== Saccharomyces cerevisiae GRX1 – Glutaredoxin-1 [P25373] ==

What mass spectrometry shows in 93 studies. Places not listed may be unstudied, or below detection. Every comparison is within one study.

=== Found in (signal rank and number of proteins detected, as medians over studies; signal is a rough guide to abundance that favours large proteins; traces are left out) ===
* colonies [no. 120 of 2500 (1 study)]
* meiotic cells [no. 340 of 2600 (1 study)]
* cultured cells [no. 500 of 3000 (84 studies, middle half 340 to 770)]

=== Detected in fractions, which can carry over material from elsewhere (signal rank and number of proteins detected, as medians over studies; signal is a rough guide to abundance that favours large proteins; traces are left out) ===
* cultured cells, cytosol [no. 460 of 2600 (1 study)]
* cultured cells, soluble fraction [no. 500 of 2700 (2 studies, 260 to 730)]
* cultured cells, mitochondria [no. 740 of 3300 (2 studies, 610 to 860)]

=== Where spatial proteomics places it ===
* cytosol [yeast cells]

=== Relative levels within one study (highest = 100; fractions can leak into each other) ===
* fractions of cultured cells: whole 100, carbonate-washed membranes 42, crude membranes 32, ER membranes, Rtn1 immunoisolation 6
* fractions of cultured cells: 30 kDa filter retentate 100, 50 kDa filter retentate 55, 100 kDa filter retentate 37
* fractions of cultured cells: cytosol 100, 12,000 g pellet 20, 3,000 g pellet 20, 24,000 g pellet 19, down to 78,000 g pellet 3

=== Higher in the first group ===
* tunicamycin (4 h) vs untreated [wild-type Saccharomyces cerevisiae cells grown in SCD medium]: 3.4x (n=4)
* rpn4 deletion vs wild type, both untreated [wild-type Saccharomyces cerevisiae cells grown in SCD medium]: 1.5x (n=4)
* tunicamycin (4 h) vs untreated, in rpn4 deletion cells [wild-type Saccharomyces cerevisiae cells grown in SCD medium]: 2.2x (n=4)
* heat stress 37 °C for 30 min vs 25 °C, both with bortezomib [Saccharomyces cerevisiae cells in culture, treated with bortezomib]: 1.9x (n=3)
* ups1Δ vs wild type [Saccharomyces cerevisiae cells grown in synthetic complete glucose medium]: 1.6x (n=4)
* 37 °C for 60 min vs 25 °C, Hsf1-depleted Msn2/4-deleted cells [Saccharomyces cerevisiae cells]: 2.7x (n=3)
* 42 °C for 30 min vs 25 °C, control strain [Saccharomyces cerevisiae anchor-away strain cells]: 1.6x (n=3)
* UPF3 deletion vs wild type [Saccharomyces cerevisiae cells]: 1.6x (n=4)
* 2 h glycerol at 37°C vs glucose, wild type [Saccharomyces cerevisiae BY4741 cells]: 1.8x (n=4)
* desiccated and rehydrated soluble fraction vs total lysate [clarified lysate of Saccharomyces cerevisiae BY4742 cells from log-phase culture]: 2.8x (n=3)
* 8 mM DTT (2 h) vs untreated [whole-cell homogenate of Saccharomyces cerevisiae (strain SSY122) cells grown in SCD medium]: 2.7x (n=3)
* 2 ug/ml tunicamycin (3 h) vs untreated [whole-cell homogenate of Saccharomyces cerevisiae (strain SSY122) cells grown in SCD medium]: 2.8x (n=3)
* prior heat shock vs no heat shock, 1 h glucose starvation [haploid Saccharomyces cerevisiae cells grown in SCD medium]: 2.9x (n=4)
* prior heat shock vs no heat shock, 20 h glucose starvation [haploid Saccharomyces cerevisiae cells grown in SCD medium]: 2.7x (n=4)
* prior heat shock vs no heat shock, 1 h glucose starvation with antimycin A [haploid Saccharomyces cerevisiae cells grown in SCD medium]: 1.6x (n=4)
* 37 °C vs 23 °C in wild type [mitochondria isolated from Saccharomyces cerevisiae YPH499 cells]: 2.5x (n=4)

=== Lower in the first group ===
* 12 °C vs 30 °C [Saccharomyces cerevisiae bioethanol strain Ethanol Red grown in anaerobic glucose-limited chemostats]: 5.5x (n=3)
* Hsf1 depletion with Msn2/Msn4 deletion vs wild type, at 37 °C for 60 min [Saccharomyces cerevisiae cells]: 3.6x (n=2)
* Hsf1 depletion with Msn2/Msn4 deletion vs control strain, at 37 °C for 30 min [Saccharomyces cerevisiae anchor-away strain cells]: 1.5x (n=3)
* 2 h recovery vs YPE growth, wild type [Saccharomyces cerevisiae cells]: 1.8x (n=3)
* 41°C for 4 h vs 25°C, in wild-type [Saccharomyces cerevisiae BY4741 cells grown in YPD]: 2.4x (n=3)
* tif51A-3 eIF5A mutant vs wild-type, both at 25°C [Saccharomyces cerevisiae BY4741 cells grown in YPD]: 21x (n=3)
* pho81 deletion vs wild type, both under phosphate starvation [Saccharomyces cerevisiae W303-derived yeast cells]: 1.9x (n=3)
* atg13 pho81 double deletion vs wild type, both under phosphate starvation [Saccharomyces cerevisiae W303-derived yeast cells]: 1.8x (n=3)
* atg13 deletion vs wild type, both under nitrogen starvation [Saccharomyces cerevisiae W303-derived yeast cells]: 3.6x (n=3)
* atg13 pho81 double deletion vs wild type, both under nitrogen starvation [Saccharomyces cerevisiae W303-derived yeast cells]: 3.6x (n=3)

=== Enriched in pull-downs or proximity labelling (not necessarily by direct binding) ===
* HA-PUB1 mutant N pull-down vs background control pull-down [anti-HA pull-downs from Saccharomyces cerevisiae cell lysates]: 3x (n=5)

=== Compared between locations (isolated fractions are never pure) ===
* Elo3-isolated ER membranes vs whole cell lysate [Saccharomyces cerevisiae cells expressing Elo3 bait grown in SCD complete medium]: 1.6x lower (n=3)
* Rtn1-isolated ER membranes vs whole cell lysate [Saccharomyces cerevisiae cells expressing Rtn1 bait grown in SCD complete medium]: 1.6x lower (n=3)

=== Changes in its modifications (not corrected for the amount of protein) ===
* T6 phosphorylation (P25373): nitrogen starvation vs exponential growth, wild type [Saccharomyces cerevisiae wild-type cells grown in synthetic dextrose complete medium]: 1.6x higher (n=6)